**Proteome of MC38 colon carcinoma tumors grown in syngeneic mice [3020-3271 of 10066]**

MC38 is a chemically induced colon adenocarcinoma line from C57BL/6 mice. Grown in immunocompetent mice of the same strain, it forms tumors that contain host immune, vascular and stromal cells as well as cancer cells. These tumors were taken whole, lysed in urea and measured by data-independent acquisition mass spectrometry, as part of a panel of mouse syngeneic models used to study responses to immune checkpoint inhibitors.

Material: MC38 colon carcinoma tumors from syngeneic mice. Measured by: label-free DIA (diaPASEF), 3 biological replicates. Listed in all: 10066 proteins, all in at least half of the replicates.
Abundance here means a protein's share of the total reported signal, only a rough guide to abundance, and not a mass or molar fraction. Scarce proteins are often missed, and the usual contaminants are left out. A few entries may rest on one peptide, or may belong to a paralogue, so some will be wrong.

3020. Alg10b, Dol-P-Glc:Glc(2)Man(9)GlcNAc(2)-PP-Dol alpha-1,2-glucosyltransferase [Q3UGP8]: 40 ppm
3021. Wdr48, WD repeat-containing protein 48 [Q8BH57]: 40 ppm
3022. Gtf2e1, General transcription factor IIE subunit 1 [Q9D0D5]: 40 ppm
3023. Aoc3, Amine oxidase [copper-containing] 3 [O70423]: 40 ppm
3024. Prpf38b, Pre-mRNA-splicing factor 38B [Q80SY5]: 40 ppm
3025. Ppp4r1, Serine/threonine-protein phosphatase 4 regulatory subunit 1 [Q8K2V1]: 40 ppm
3026. Adat1, tRNA-specific adenosine deaminase 1 [Q9JHI2]: 40 ppm
3027. Efr3a, Protein EFR3 homolog A [Q8BG67]: 40 ppm
3028. Pir, Pirin [Q9D711]: 40 ppm
3029. Ranbp9, Ran-binding protein 9 [P69566]: 40 ppm
3030. Ppan, Suppressor of SWI4 1 homolog [Q91YU8]: 40 ppm
3031. Ptgr1, Prostaglandin reductase 1 [Q91YR9]: 40 ppm
3032. Plcg1, 1-phosphatidylinositol 4,5-bisphosphate phosphodiesterase gamma-1 [Q62077]: 40 ppm
3033. Atl2, Atlastin-2 [Q6PA06]: 40 ppm
3034. Stam, Signal transducing adapter molecule 1 [P70297]: 40 ppm
3035. Ptgr3, Prostaglandin reductase-3 [Q8BGC4]: 40 ppm
3036. Auh, Methylglutaconyl-CoA hydratase, mitochondrial [Q9JLZ3]: 40 ppm
3037. Osbpl8, Oxysterol-binding protein-related protein 8 [B9EJ86]: 40 ppm
3038. Lig3, DNA ligase 3 [P97386]: 40 ppm
3039. Ube2o, (E3-independent) E2 ubiquitin-conjugating enzyme UBE2O [Q6ZPJ3]: 40 ppm
3040. Pla2r1, Secretory phospholipase A2 receptor [Q62028]: 40 ppm
3041. Cdkn2c, Cyclin-dependent kinase 4 inhibitor C [Q60772]: 40 ppm
3042. Guk1, Guanylate kinase [Q64520]: 40 ppm
3043. Aars2, Alanine--tRNA ligase, mitochondrial [Q14CH7]: 40 ppm
3044. Ahsg, Alpha-2-HS-glycoprotein [P29699]: 40 ppm
3045. Syf2, Pre-mRNA-splicing factor SYF2 [Q9D198]: 40 ppm
3046. Wdr70, WD repeat-containing protein 70 [Q3TWF6]: 40 ppm
3047. Arfgef3, Brefeldin A-inhibited guanine nucleotide-exchange protein 3 [Q3UGY8]: 40 ppm
3048. Dctn4, Dynactin subunit 4 [Q8CBY8]: 40 ppm
3049. Sh3pxd2b, SH3 and PX domain-containing protein 2B [A2AAY5]: 40 ppm
3050. Smad2, Mothers against decapentaplegic homolog 2 [Q62432]: 40 ppm
3051. Rab3gap2, Rab3 GTPase-activating protein non-catalytic subunit [Q8BMG7]: 40 ppm
3052. Gvin1, Interferon-induced very large GTPase 1 [Q80SU7]: 40 ppm
3053. Ndc1, Nucleoporin NDC1 [Q8VCB1]: 40 ppm
3054. Psme4, Proteasome activator complex subunit 4 [Q5SSW2]: 40 ppm
3055. Atp6ap2, Renin receptor [Q9CYN9]: 40 ppm
3056. Vps36, Vacuolar protein-sorting-associated protein 36 [Q91XD6]: 40 ppm
3057. Ciao1, Probable cytosolic iron-sulfur protein assembly protein CIAO1 [Q99KN2]: 40 ppm
3058. Cab39, Calcium-binding protein 39 [Q06138]: 40 ppm
3059. Ube2r2, Ubiquitin-conjugating enzyme E2 R2 [Q6ZWZ2]: 40 ppm
3060. Acbd5, Acyl-CoA-binding domain-containing protein 5 [Q5XG73]: 40 ppm
3061. Golim4, Golgi integral membrane protein 4 [Q8BXA1]: 40 ppm
3062. Mgat1, Alpha-1,3-mannosyl-glycoprotein 2-beta-N-acetylglucosaminyltransferase [P27808]: 40 ppm
3063. Btf3, Transcription factor BTF3 [Q64152]: 39 ppm
3064. Tpst2, Protein-tyrosine sulfotransferase 2 [O88856]: 39 ppm
3065. Tmod1, Tropomodulin-1 [P49813]: 39 ppm
3066. Rap2c, Ras-related protein Rap-2c [Q8BU31]: 39 ppm
3067. IntS13, Integrator complex subunit 13 [Q8QZV7]: 39 ppm
3068. Nrp2, Neuropilin-2 [O35375]: 39 ppm
3069. Jmjd6, Bifunctional arginine demethylase and lysyl-hydroxylase JMJD6 [Q9ERI5]: 39 ppm
3070. Git1, ARF GTPase-activating protein GIT1 [Q68FF6]: 39 ppm
3071. Ppfibp2, Liprin-beta-2 [O35711]: 39 ppm
3072. Tm9sf1, Transmembrane 9 superfamily member 1 [Q9DBU0]: 39 ppm
3073. Mdp1, Magnesium-dependent phosphatase 1 [Q9D967]: 39 ppm
3074. Smarcc2, SWI/SNF complex subunit SMARCC2 [Q6PDG5]: 39 ppm
3075. Nvl, Nuclear valosin-containing protein-like [Q9DBY8]: 39 ppm
3076. Atp11c, Phospholipid-transporting ATPase 11C [Q9QZW0]: 39 ppm
3077. Taco1, Translational activator of cytochrome c oxidase 1 [Q8K0Z7]: 39 ppm
3078. Gak, Cyclin-G-associated kinase [Q99KY4]: 39 ppm
3079. Ptpn9, Tyrosine-protein phosphatase non-receptor type 9 [O35239]: 39 ppm
3080. Rpl37, Large ribosomal subunit protein eL37 [Q9D823]: 39 ppm
3081. Supv3l1, ATP-dependent RNA helicase SUPV3L1, mitochondrial [Q80YD1]: 39 ppm
3082. Polr2j, DNA-directed RNA polymerase II subunit RPB11 [O08740]: 39 ppm
3083. Nt5c3a, Cytosolic 5'-nucleotidase 3A [Q9D020]: 39 ppm
3084. Ptk7, Inactive tyrosine-protein kinase 7 [Q8BKG3]: 39 ppm
3085. Papss2, Bifunctional 3'-phosphoadenosine 5'-phosphosulfate synthase 2 [O88428]: 39 ppm
3086. Spryd4, SPRY domain-containing protein 4 [Q91WK1]: 39 ppm
3087. Znrf3, E3 ubiquitin-protein ligase ZNRF3 [Q5SSZ7]: 39 ppm
3088. Mapk10, Mitogen-activated protein kinase 10 [Q61831]: 39 ppm
3089. Rasa3, Ras GTPase-activating protein 3 [Q60790]: 39 ppm
3090. Zw10, Centromere/kinetochore protein zw10 homolog [O54692]: 39 ppm
3091. Rsad2, S-adenosylmethionine-dependent nucleotide dehydratase RSAD2 [Q8CBB9]: 39 ppm
3092. Tmem63a, Mechanosensitive cation channel TMEM63A [Q91YT8]: 39 ppm
3093. Trip13, Pachytene checkpoint protein 2 homolog [Q3UA06]: 39 ppm
3094. Ssu72, RNA polymerase II subunit A C-terminal domain phosphatase SSU72 [Q9CY97]: 39 ppm
3095. Rab35, Ras-related protein Rab-35 [Q6PHN9]: 39 ppm
3096. Wdr89, WD repeat-containing protein 89 [Q9D0R9]: 39 ppm
3097. Msr1, Macrophage scavenger receptor types I and II [P30204]: 39 ppm
3098. Niban1, Protein Niban 1 [Q3UW53]: 39 ppm
3099. Cdk11b, Cyclin-dependent kinase 11B [P24788]: 39 ppm
3100. Rps6ka4, Ribosomal protein S6 kinase alpha-4 [Q9Z2B9]: 39 ppm
3101. Sipa1, Signal-induced proliferation-associated protein 1 [P46062]: 39 ppm
3102. Mdc1, Mediator of DNA damage checkpoint protein 1 [Q5PSV9]: 39 ppm
3103. Lxn, Latexin [P70202]: 39 ppm
3104. Hck, Tyrosine-protein kinase HCK [P08103]: 39 ppm
3105. Trim25, E3 ubiquitin/ISG15 ligase TRIM25 [Q61510]: 39 ppm
3106. Gng2, Guanine nucleotide-binding protein G(I)/G(S)/G(O) subunit gamma-2 [P63213]: 39 ppm
3107. Mki67, Proliferation marker protein Ki-67 [E9PVX6]: 39 ppm
3108. Slc28a2, Sodium/nucleoside cotransporter 2 [O88627]: 39 ppm
3109. Vps11, Vacuolar protein sorting-associated protein 11 homolog [Q91W86]: 39 ppm
3110. Tmem106a, Transmembrane protein 106A [Q8VC04]: 39 ppm
3111. Ak1, Adenylate kinase isoenzyme 1 [Q9R0Y5]: 39 ppm
3112. Hax1, HCLS1-associated protein X-1 [O35387]: 38 ppm
3113. Psmb5, Proteasome subunit beta type-5 [O55234]: 38 ppm
3114. Cfap20, Cilia- and flagella-associated protein 20 [Q8BTU1]: 38 ppm
3115. Abcd1, ATP-binding cassette sub-family D member 1 [P48410]: 38 ppm
3116. Cfh, Complement factor H [P06909]: 38 ppm
3117. Mmp14, Matrix metalloproteinase-14 [P53690]: 38 ppm
3118. Man1a2, Mannosyl-oligosaccharide 1,2-alpha-mannosidase IB [P39098]: 38 ppm
3119. Pip4k2c, Phosphatidylinositol 5-phosphate 4-kinase type-2 gamma [Q91XU3]: 38 ppm
3120. Wfs1, Wolframin [P56695]: 38 ppm
3121. Vps26c, Vacuolar protein sorting-associated protein 26C [O35075]: 38 ppm
3122. Ndufaf1, Complex I intermediate-associated protein 30, mitochondrial [Q9CWX2]: 38 ppm
3123. Mlf2, Myeloid leukemia factor 2 [Q99KX1]: 38 ppm
3124. Rab3d, Ras-related protein Rab-3D [P35276]: 38 ppm
3125. Ift74, Intraflagellar transport protein 74 homolog [Q8BKE9]: 38 ppm
3126. Cav2, Caveolin-2 [Q9WVC3]: 38 ppm
3127. Mfap1a/Mfap1b, Microfibrillar-associated protein 1A [C0HKD8]: 38 ppm
3128. Mrps16, Small ribosomal subunit protein bS16m [Q9CPX7]: 38 ppm
3129. Mrpl1, Large ribosomal subunit protein uL1m [Q99N96]: 38 ppm
3130. Col8a1, Collagen alpha-1(VIII) chain [Q00780]: 38 ppm
3131. Slc12a4, Solute carrier family 12 member 4 [Q9JIS8]: 38 ppm
3132. Abcf3, ATP-binding cassette sub-family F member 3 [Q8K268]: 38 ppm
3133. Psmb7, Proteasome subunit beta type-7 [P70195]: 38 ppm
3134. Sirt2, NAD-dependent protein deacetylase sirtuin-2 [Q8VDQ8]: 38 ppm
3135. Rbm10, RNA-binding protein 10 [Q99KG3]: 38 ppm
3136. Fnta, Protein farnesyltransferase/geranylgeranyltransferase type-1 subunit alpha [Q61239]: 38 ppm
3137. Nutf2, Nuclear transport factor 2 [P61971]: 38 ppm
3138. Usp19, Ubiquitin carboxyl-terminal hydrolase 19 [Q3UJD6]: 38 ppm
3139. Igbp1, Immunoglobulin-binding protein 1 [Q61249]: 38 ppm
3140. Exo1, Exonuclease 1 [Q9QZ11]: 38 ppm
3141. Tekt4, Tektin-4 [Q149S1]: 38 ppm
3142. Ctsh, Pro-cathepsin H [P49935]: 38 ppm
3143. Ltv1, Protein LTV1 homolog [Q6NSQ7]: 38 ppm
3144. Slc39a7, Zinc transporter SLC39A7 [Q31125]: 38 ppm
3145. Tmem106b, Transmembrane protein 106B [Q80X71]: 38 ppm
3146. Pld2, Phospholipase D2 [P97813]: 38 ppm
3147. Plcb3, 1-phosphatidylinositol 4,5-bisphosphate phosphodiesterase beta-3 [P51432]: 38 ppm
3148. Gtf2a1, Transcription initiation factor IIA subunit 1 [Q99PM3]: 38 ppm
3149. Taok3, Serine/threonine-protein kinase TAO3 [Q8BYC6]: 38 ppm
3150. Rexo2, Oligoribonuclease, mitochondrial [Q9D8S4]: 38 ppm
3151. Hgh1, Protein HGH1 homolog [Q8C3I8]: 38 ppm
3152. Pex5, Peroxisomal targeting signal 1 receptor [O09012]: 38 ppm
3153. Gclc, Glutamate--cysteine ligase catalytic subunit [P97494]: 37 ppm
3154. Adamts16, A disintegrin and metalloproteinase with thrombospondin motifs 16 [Q69Z28]: 37 ppm
3155. Commd8, COMM domain-containing protein 8 [Q9CZG3]: 37 ppm
3156. Pwwp2b, PWWP domain-containing protein 2B [E9Q9M8]: 37 ppm
3157. L2hgdh, L-2-hydroxyglutarate dehydrogenase, mitochondrial [Q91YP0]: 37 ppm
3158. Stag1, Cohesin subunit SA-1 [Q9D3E6]: 37 ppm
3159. Pgm3, Phosphoacetylglucosamine mutase [Q9CYR6]: 37 ppm
3160. Hddc2, 5'-deoxynucleotidase HDDC2 [Q3SXD3]: 37 ppm
3161. Necap2, Adaptin ear-binding coat-associated protein 2 [Q9D1J1]: 37 ppm
3162. Edf1, Endothelial differentiation-related factor 1 [Q9JMG1]: 37 ppm
3163. Ubr2, E3 ubiquitin-protein ligase UBR2 [Q6WKZ8]: 37 ppm
3164. Pdpn, Podoplanin [Q62011]: 37 ppm
3165. Acta1, Actin, alpha skeletal muscle [P68134]: 37 ppm
3166. Srgap2, SLIT-ROBO Rho GTPase-activating protein 2 [Q91Z67]: 37 ppm
3167. Eny2, Transcription and mRNA export factor ENY2 [Q9JIX0]: 37 ppm
3168. Utp3, Something about silencing protein 10 [Q9JI13]: 37 ppm
3169. Slc25a51, Mitochondrial nicotinamide adenine dinucleotide transporter SLC25A51 [Q5HZI9]: 37 ppm
3170. Crebbp, Histone lysine acetyltransferase CREBBP [P45481]: 37 ppm
3171. Arfgef1, Brefeldin A-inhibited guanine nucleotide-exchange protein 1 [G3X9K3]: 37 ppm
3172. Znfx1, NFX1-type zinc finger-containing protein 1 [Q8R151]: 37 ppm
3173. Chid1, Chitinase domain-containing protein 1 [Q922Q9]: 37 ppm
3174. Snx8, Sorting nexin-8 [Q8CFD4]: 37 ppm
3175. Gphn, Gephyrin [Q8BUV3]: 37 ppm
3176. Pola1, DNA polymerase alpha catalytic subunit [P33609]: 37 ppm
3177. Alg9, Alpha-1,2-mannosyltransferase ALG9 [Q8VDI9]: 37 ppm
3178. Nckap1l, Nck-associated protein 1-like [Q8K1X4]: 37 ppm
3179. Zyx, Zyxin [Q62523]: 37 ppm
3180. Nop16, Nucleolar protein 16 [Q9CPT5]: 37 ppm
3181. Pfn2, Profilin-2 [Q9JJV2]: 37 ppm
3182. Afg2a, ATPase family gene 2 protein homolog A [Q3UMC0]: 37 ppm
3183. Acot13, Acyl-coenzyme A thioesterase 13 [Q9CQR4]: 37 ppm
3184. Rabif, Guanine nucleotide exchange factor MSS4 [Q91X96]: 37 ppm
3185. Prmt3, Protein arginine N-methyltransferase 3 [Q922H1]: 37 ppm
3186. Kdelr2, ER lumen protein-retaining receptor 2 [Q9CQM2]: 37 ppm
3187. Cdc73, Parafibromin [Q8JZM7]: 37 ppm
3188. Polr2d, DNA-directed RNA polymerase II subunit RPB4 [Q9D7M8]: 37 ppm
3189. Usp24, Ubiquitin carboxyl-terminal hydrolase 24 [B1AY13]: 37 ppm
3190. Spryd7, SPRY domain-containing protein 7 [Q3TFQ1]: 37 ppm
3191. Trmt61a, tRNA (adenine(58)-N(1))-methyltransferase catalytic subunit TRMT61A [Q80XC2]: 37 ppm
3192. Diaph2, Protein diaphanous homolog 2 [O70566]: 37 ppm
3193. Otulinl, Inactive ubiquitin thioesterase OTULINL [Q3TVP5]: 37 ppm
3194. Zbp1, Z-DNA-binding protein 1 [Q9QY24]: 36 ppm
3195. Plxna1, Plexin-A1 [P70206]: 36 ppm
3196. Ddah2, Putative hydrolase DDAH2 [Q99LD8]: 36 ppm
3197. Creb1, Cyclic AMP-responsive element-binding protein 1 [Q01147]: 36 ppm
3198. Fadd, FAS-associated death domain protein [Q61160]: 36 ppm
3199. Klc4, Kinesin light chain 4 [Q9DBS5]: 36 ppm
3200. Mt2, Metallothionein-2 [P02798]: 36 ppm
3201. Yy1, Transcriptional repressor protein YY1 [Q00899]: 36 ppm
3202. Mrpl27, Large ribosomal subunit protein bL27m [Q99N92]: 36 ppm
3203. Polr1a, DNA-directed RNA polymerase I subunit RPA1 [O35134]: 36 ppm
3204. Supt4h1a/Supt4h1b, Transcription elongation factor SPT4-A [P63271]: 36 ppm
3205. Ric1, Guanine nucleotide exchange factor subunit RIC1 [Q69ZJ7]: 36 ppm
3206. Mars2, Methionine--tRNA ligase, mitochondrial [Q499X9]: 36 ppm
3207. Tmem70, Transmembrane protein 70, mitochondrial [Q921N7]: 36 ppm
3208. Fkbp15, FK506-binding protein 15 [Q6P9Q6]: 36 ppm
3209. Dcun1d1, DCN1-like protein 1 [Q9QZ73]: 36 ppm
3210. Des, Desmin [P31001]: 36 ppm
3211. Slc12a7, Solute carrier family 12 member 7 [Q9WVL3]: 36 ppm
3212. Tk1, Thymidine kinase, cytosolic [P04184]: 36 ppm
3213. Idi1, Isopentenyl-diphosphate Delta-isomerase 1 [P58044]: 36 ppm
3214. Gimap4, GTPase IMAP family member 4 [Q99JY3]: 36 ppm
3215. Pom121, Nuclear envelope pore membrane protein POM 121 [Q8K3Z9]: 36 ppm
3216. Abcb7, Iron-sulfur clusters transporter ABCB7, mitochondrial [Q61102]: 36 ppm
3217. Klra4, Killer cell lectin-like receptor 4 [Q60651]: 36 ppm
3218. Use1, Vesicle transport protein USE1 [Q9CQ56]: 36 ppm
3219. Zbtb8os, Protein archease [Q505B7]: 36 ppm
3220. Sun1, SUN domain-containing protein 1 [Q9D666]: 36 ppm
3221. Ccdc86, Coiled-coil domain-containing protein 86 [Q9JJ89]: 36 ppm
3222. Polr2i, DNA-directed RNA polymerase II subunit RPB9 [P60898]: 36 ppm
3223. Sel1l, Protein sel-1 homolog 1 [Q9Z2G6]: 36 ppm
3224. Gapdhs, Glyceraldehyde-3-phosphate dehydrogenase, testis-specific [Q64467]: 36 ppm
3225. Ralgapa1, Ral GTPase-activating protein subunit alpha-1 [Q6GYP7]: 36 ppm
3226. Decr2, Peroxisomal 2,4-dienoyl-CoA reductase [(3E)-enoyl-CoA-producing] [Q9WV68]: 36 ppm
3227. Fnbp1, Formin-binding protein 1 [Q80TY0]: 36 ppm
3228. Vps16, Vacuolar protein sorting-associated protein 16 homolog [Q920Q4]: 36 ppm
3229. Erbin, Erbin [Q80TH2]: 36 ppm
3230. Kpna4, Importin subunit alpha-3 [O35343]: 36 ppm
3231. Man1a1, Mannosyl-oligosaccharide 1,2-alpha-mannosidase IA [P45700]: 36 ppm
3232. Aebp1, Adipocyte enhancer-binding protein 1 [Q640N1]: 36 ppm
3233. Commd4, COMM domain-containing protein 4 [Q9CQ02]: 36 ppm
3234. Ddx10, Probable ATP-dependent RNA helicase DDX10 [Q80Y44]: 36 ppm
3235. Gtf2f2, General transcription factor IIF subunit 2 [Q8R0A0]: 36 ppm
3236. Mbnl2, Muscleblind-like protein 2 [Q8C181]: 36 ppm
3237. Ppig, Peptidyl-prolyl cis-trans isomerase G [A2AR02]: 36 ppm
3238. Os9, Protein OS-9 [Q8K2C7]: 36 ppm
3239. P3h4, Endoplasmic reticulum protein SC65 [Q8K2B0]: 36 ppm
3240. Commd5, COMM domain-containing protein 5 [Q8R395]: 36 ppm
3241. Trim47, E3 ubiquitin-protein ligase TRIM47 [Q8C0E3]: 36 ppm
3242. Isca2, Iron-sulfur cluster assembly 2 homolog, mitochondrial [Q9DCB8]: 36 ppm
3243. Hdac2, Histone deacetylase 2 [P70288]: 36 ppm
3244. Cln5, Bis(monoacylglycero)phosphate synthase CLN5 [Q3UMW8]: 36 ppm
3245. Aldh3b1, Aldehyde dehydrogenase family 3 member B1 [Q80VQ0]: 36 ppm
3246. Ube2e1, Ubiquitin-conjugating enzyme E2 E1 [P52482]: 36 ppm
3247. Fbxo2, F-box only protein 2 [Q80UW2]: 36 ppm
3248. Ppp6c, Serine/threonine-protein phosphatase 6 catalytic subunit [Q9CQR6]: 36 ppm
3249. Pik3r4, Phosphoinositide 3-kinase regulatory subunit 4 [Q8VD65]: 36 ppm
3250. Naa35, N-alpha-acetyltransferase 35, NatC auxiliary subunit [Q6PHQ8]: 36 ppm
3251. Phldb1, Pleckstrin homology-like domain family B member 1 [Q6PDH0]: 35 ppm
3252. Q9D937, Uncharacterized protein C11orf98 homolog: 35 ppm
3253. Gstz1, Maleylacetoacetate isomerase [Q9WVL0]: 35 ppm
3254. Trappc5, Trafficking protein particle complex subunit 5 [Q9CQA1]: 35 ppm
3255. Ints11, Integrator complex subunit 11 [Q9CWS4]: 35 ppm
3256. Apoa2, Apolipoprotein A-II [P09813]: 35 ppm
3257. Ddhd2, Triacylglycerol hydrolase DDHD2 [Q80Y98]: 35 ppm
3258. Parp14, Protein mono-ADP-ribosyltransferase PARP14 [Q2EMV9]: 35 ppm
3259. Ankzf1, tRNA endonuclease ANKZF1 [Q80UU1]: 35 ppm
3260. Clasp2, CLIP-associating protein 2 [Q8BRT1]: 35 ppm
3261. Mrps30, Large ribosomal subunit protein mL65 [Q9D0G0]: 35 ppm
3262. Parp3, Protein mono-ADP-ribosyltransferase PARP3 [Q3ULW8]: 35 ppm
3263. Taf9, Transcription initiation factor TFIID subunit 9 [Q8VI33]: 35 ppm
3264. Ppm1a, Protein phosphatase 1A [P49443]: 35 ppm
3265. Ass1, Argininosuccinate synthase [P16460]: 35 ppm
3266. Plvap, Plasmalemma vesicle-associated protein [Q91VC4]: 35 ppm
3267. Fyttd1, UAP56-interacting factor [Q91Z49]: 35 ppm
3268. Trip10, Cdc42-interacting protein 4 [Q8CJ53]: 35 ppm
3269. Plxdc1, Plexin domain-containing protein 1 [Q91ZV7]: 35 ppm
3270. Myo9a, Unconventional myosin-IXa [Q8C170]: 35 ppm
3271. Pqbp1, Polyglutamine-binding protein 1 [Q91VJ5]: 35 ppm